**pgk (Phosphoglycerate kinase) in Bacillus subtilis**

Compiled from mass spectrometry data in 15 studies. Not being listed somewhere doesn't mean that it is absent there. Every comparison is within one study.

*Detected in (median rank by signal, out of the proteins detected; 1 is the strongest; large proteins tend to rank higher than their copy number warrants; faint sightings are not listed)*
• spores and germinating cells | #9 of 1500 (1 study)
• pellicle biofilm | #22 of 2500 (1 study)
• spores | #30 of 1500 (2 studies, 26 to 33)
• cultured cells | #37 of 1600 (9 studies, middle half 28 to 45)

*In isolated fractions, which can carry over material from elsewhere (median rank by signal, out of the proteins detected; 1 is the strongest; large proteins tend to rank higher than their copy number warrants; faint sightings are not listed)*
• cultured cells, soluble fraction | #26 of 1700 (1 study)
• cultured cells, cytosol | #60 of 930 (2 studies, 30 to 91)

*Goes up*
• Bacillus subtilis PY79 cells with stop codons in rsbRA and rsbS and deletion of other stressosome components | 3% ethanol (60 min) vs untreated, in rsbRA/rsbS stop-codon strain | 1.5x (n=3)
• Bacillus subtilis 168 cells grown in LB | transition phase vs late exponential phase, ymcA deletion | 1.7x (n=4)